SAP30L Histone deacetylase complex subunit SAP30L in Homo sapiens

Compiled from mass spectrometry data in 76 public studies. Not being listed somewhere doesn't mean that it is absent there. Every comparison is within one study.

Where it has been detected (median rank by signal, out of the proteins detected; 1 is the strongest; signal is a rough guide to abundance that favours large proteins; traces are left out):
iPSC-derived dopaminergic neurons: rank 2200 of 8800 (1 study)
naive T cells: rank 2400 of 5400 (1 study)
CD34+ hematopoietic stem/progenitor cells: rank 2800 of 7000 (1 study)
SK-MEL-28 cells: rank 3800 of 11000 (1 study)
induced hepatocytes: rank 2800 of 5900 (1 study)
1321N1 cells: rank 3900 of 11000 (1 study)
bone marrow plasma cells: rank 3000 of 5900 (1 study)
skin tumor: rank 3200 of 6500 (1 study)
PSN1 cells: rank 3800 of 8900 (1 study)
embryoid bodies: rank 3600 of 7200 (1 study)
mobilized peripheral blood CD34+ cells: rank 3900 of 8300 (1 study)
cancer cell lines: rank 3700 of 7300 (1 study)
T-ALL cells: rank 3800 of 7500 (1 study)
KCNR cells: rank 4100 of 8700 (1 study)
N/TERT-1 keratinocytes: rank 3600 of 6900 (1 study)
2-cell embryo: rank 3500 of 6100 (1 study)
neurons: rank 3400 of 5800 (1 study)
SEM cells: rank 4000 of 8100 (1 study)
medulloblastoma: rank 4000 of 8200 (1 study)
medulloblastoma tumor: rank 4100 of 8300 (1 study)
leukemic stem/progenitor cells: rank 4100 of 7800 (1 study)
peripheral blood mononuclear cells: rank 3700 of 6300 (1 study)
SW480 cells: rank 4000 of 7500 (2 studies, 1700 to 6300)
hESC-derived organoids: rank 4100 of 7200 (1 study)
SH-SY5Y cells: rank 4700 of 9400 (3 studies, 4500 to 5000)
MCF10A cells: rank 3900 of 6300 (1 study)
SW1463 cells: rank 4600 of 8600 (1 study)
A549 cells: rank 4100 of 6700 (2 studies, 4000 to 4200)
memory T cells: rank 3700 of 5500 (1 study)
double-positive cells: rank 3900 of 5800 (1 study)
induced pluripotent stem cells: rank 4500 of 7200 (1 study)
mesenchymal stem cells: rank 4600 of 7500 (1 study)
embryonic stem cells: rank 5100 of 9000 (3 studies, 4800 to 5800)
HT-29 cells: rank 4400 of 6800 (1 study)
LNCaP AI cells: rank 4400 of 6700 (1 study)
KM12C cells: rank 4500 of 6800 (1 study)
pancreas: rank 4300 of 6200 (1 study)
foreskin fibroblasts: rank 4800 of 7200 (1 study)
Merkel cell carcinoma xenograft tumor (Homo sapiens with Mus musculus): rank 5900 of 11000 (1 study)
CD4+ T cells: rank 5000 of 7700 (1 study)
MDA-MB-468 cells: rank 6100 of 11000 (1 study)
lymphoma cell lines: rank 5700 of 9100 (1 study)
ovarian tumor: rank 5600 of 8900 (1 study)
PANC-1 cells: rank 5500 of 8600 (1 study)
HEK293 Flp-In cells: rank 5500 of 8400 (1 study)
HEK293 cells: rank 5300 of 7700 (4 studies, 4800 to 6500)
iPSC-derived cardiomyocytes: rank 6600 of 11000 (1 study)
NCI-H660 cells: rank 6200 of 9500 (1 study)
HEK293T cells: rank 5900 of 8600 (3 studies, 5600 to 6300)
U2OS cells: rank 6000 of 8800 (2 studies, 5200 to 6800)
MCF7 cells: rank 6100 of 8900 (1 study)
MAST109 cells: rank 6100 of 8700 (1 study)
HCT116 cells: rank 6800 of 11000 (1 study)
Huh7 cells: rank 7400 of 11000 (1 study)

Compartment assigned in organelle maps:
nucleus: NCI-H727 cells, HEK293 cells, iNeurons
high-density nucleosol, including ribosome: HCC827 cells, U251 cells
nucleus, including speckles: HCC827 cells, NCI-H322 cells

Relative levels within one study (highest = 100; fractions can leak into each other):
MDA-MB-468 cells 100, HCC1599 cells 97, HCC1937 cells 94, SUM185PE cells 75, down to HCC2157 cells 47
embryoid bodies 100, induced pluripotent stem cells 61, foreskin fibroblasts 57
SUP-B15 cells 100, HPB-ALL cells 79, COG-LL-394h cells 75, COG-LL-355h cells 64, down to COG-LL-356h cells 26

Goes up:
human A431 epidermoid carcinoma cells | gefitinib (48 h) vs untreated, both with control siRNA | 1.5× (n=3)
embryoid bodies differentiated from human hi12 iPSCs vs human hi12 induced pluripotent stem cells | embryoid bodies vs iPSCs | 1.6× (n=3)
embryoid bodies differentiated from human HS980 embryonic stem cells vs human HS980 embryonic stem cells | embryoid body differentiation vs undifferentiated stem cells | 2.3× (n=3)
human HEK293T cells | chronic heat stress 39 °C for 4 days vs 37 °C, wild type | 1.8× (n=3)
human HEK293T cells | chronic heat stress 39 °C for 4 days vs 37 °C, Hsp90α knockout | 1.7× (n=3)
human HEK293T cells | chronic heat stress 39 °C for 4 days vs 37 °C, Hsp90β knockout | 1.6× (n=3)
human HEK293T cells | MLN4924 vs DMSO in complete medium | 2.8× (n=4)
human HEK293T cells | MLN4924 vs DMSO in cysteine-free medium | 2.1× (n=4)
proliferative early-passage human IMR90 lung fibroblasts | DMAG-17 (3 days) vs untreated | 2.1× (n=3)
proliferative early-passage human IMR90 lung fibroblasts | serum starvation (0.01% FBS, 1 day) vs complete medium | 1.5× (n=3)
human hiPSC-derived Ngn2-induced neurons vs human hiPSCs | Ngn2-induced neurons (18 days) vs hiPSCs | 5.6× (n=2)
human Ff-I01 iPSCs differentiated into hepatocyte-like cells in 2D culture | day 4 of differentiation vs day 0 iPSCs | 1.6× (n=2)
human Ff-I01 iPSCs differentiated into hepatocyte-like cells in 2D culture | day 7 of differentiation vs day 0 iPSCs | 2.9× (n=3)
human Ff-I01 iPSCs differentiated into hepatocyte-like cells in 2D culture | day 9 of differentiation vs day 0 iPSCs | 2.6× (n=3)
human Ff-I01 iPSCs differentiated into hepatocyte-like cells in 2D culture | day 11 of differentiation vs day 0 iPSCs | 2.8× (n=3); this study has 3 more such comparisons
human MCF7 breast cancer cells | long-term estrogen-deprived (LTED) cells in their own estrogen-free medium vs parental cells in normal medium | 1.7× (n=3)
human MCF7 breast cancer cells | long-term estrogen deprivation vs parental regular medium | 1.6× (n=3)
human MM.1S multiple myeloma cells | E14 (1 µM, 18 h) vs DMSO | 2.2× (n=4)
human MOLM-14 acute myeloid leukemia cells | 100 nM crenolanib vs DMSO control | 1.4× (n=3)
human ReNcell neural stem cells differentiated into neurons | day 3 vs day 0 of neuronal induction, 2D culture | 2× (n=2)
human ReNcell neural stem cells differentiated into neurons | day 8 vs day 0 of neuronal induction, 2D culture | 1.8× (n=2)
human ReNcell neural stem cells differentiated into neurons | day 18 vs day 0 of neuronal induction, 2D culture | 1.9× (n=2)
human ReNcell neural stem cells differentiated into neurons | day 3 vs day 0 of neuronal induction, 3D culture | 1.4× (n=2)
human ReNcell neural stem cells differentiated into neurons | day 8 vs day 0 of neuronal induction, 3D culture | 1.5× (n=2)
human SH-SY5Y neuroblastoma cells | differentiated vs undifferentiated, wild type | 4.2× (n=3)

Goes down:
human 22Rv1 prostate cancer cells vs human RWPE-1 benign prostate epithelial cells | 22Rv1 prostate cancer cells vs benign RWPE-1 cells, both in MEM | 1.6× (n=3)
primary B cells isolated from human peripheral blood and cultured | EBV infection (2 days) vs uninfected | 1.9× (n=3)
primary B cells isolated from human peripheral blood and cultured | EBV infection (4 days) vs uninfected | 4.4× (n=3)
primary B cells isolated from human peripheral blood and cultured | EBV infection (7 days) vs uninfected | 5.5× (n=3)
primary B cells isolated from human peripheral blood and cultured | EBV infection (14 days) vs uninfected | 6.8× (n=3)
primary B cells isolated from human peripheral blood and cultured | EBV infection (28 days) vs uninfected | 6.8× (n=3)
human HCT116 colorectal cancer cells | BRG1 knockout after 8 months vs early time point | 1.7× (n=2)
human pancreatic ductal adenocarcinoma cells | sotorasib (3 days) vs DMSO | 1.8× (n=3)
human pancreatic ductal adenocarcinoma cells | JWJ-01-306 (3 days) vs DMSO | 2.2× (n=3)
human PC3 prostate cancer cells vs human RWPE-1 benign prostate epithelial cells | PC3 prostate cancer cells vs benign RWPE-1 cells, both in MEM | 1.6× (n=3)
human RWPE-1 benign prostate epithelial cells | KSFM vs MEM culture medium in RWPE-1 cells | 1.5× (n=3)

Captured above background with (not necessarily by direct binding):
anti-FLAG pull-downs from human HAP1 cells | HDAC1-FLAG pull-down vs control pull-down | quantified only in HDAC1-FLAG (n=3)
anti-IgG, anti-CXXC1 and anti-SETD1 immunoprecipitations from human multiple myeloma cells | CXXC1 pull-down vs IgG control | quantified only in CXXC1 IP (n=4)

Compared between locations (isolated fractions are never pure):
Homo sapiens CD4+ T cells | nucleus vs cytosol, resting cells | 6.8× higher (n=3)
cortical brain tissue of healthy adult humans | isolated cerebral vessels vs bulk cortical tissue | 8.4× higher (n=4)
Homo sapiens foreskin fibroblasts | nuclear vs cytoplasmic fraction, mock-infected | quantified only in Nucleus mock (n=3)

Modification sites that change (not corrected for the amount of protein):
S93 phosphorylation (Q9HAJ7): human OVCAR5 ovarian cancer cells | cisplatin for 24 h vs untreated, V5 control cells | 3.6× higher (n=4)
S93 phosphorylation (Q9HAJ7): human OVCAR5 ovarian cancer cells | cisplatin for 24 h vs untreated, V5-CT45 cells | 5.6× higher (n=4)
S99 phosphorylation (Q9HAJ7): human NCI-H358 lung cancer cells | MRTX1257 (24 h) vs DMSO | 1.5× higher (n=4)
S99 phosphorylation (Q9HAJ7): human OVCAR5 ovarian cancer cells | cisplatin for 24 h vs untreated, V5 control cells | 3.5× higher (n=4)
S99 phosphorylation (Q9HAJ7): human OVCAR5 ovarian cancer cells | cisplatin for 24 h vs untreated, V5-CT45 cells | 3.1× higher (n=4)
S99 phosphorylation (Q9HAJ7): human SW837 colorectal cancer cells | MRTX1257 (24 h) vs DMSO | 1.6× higher (n=4)
S99 phosphorylation (Q9HAJ7): human SW837 colorectal cancer cells | MRTX1257 (72 h) vs DMSO | 1.5× higher (n=4)
T92 phosphorylation (Q9HAJ7): human OVCAR5 ovarian cancer cells | cisplatin for 24 h vs untreated, V5 control cells | 3.1× higher (n=4)
T92 phosphorylation (Q9HAJ7): human OVCAR5 ovarian cancer cells | cisplatin for 24 h vs untreated, V5-CT45 cells | 4.1× higher (n=4)